Title: Cer 16:0;O2/18:1

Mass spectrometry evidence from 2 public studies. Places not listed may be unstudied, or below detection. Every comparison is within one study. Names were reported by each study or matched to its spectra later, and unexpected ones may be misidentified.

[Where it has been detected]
lung (Mus musculus); 1 study
lung (Mus musculus with Mycobacterium tuberculosis); 1 study

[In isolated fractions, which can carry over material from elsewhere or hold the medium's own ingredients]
skeletal muscle, mitochondria (Mus musculus); 1 study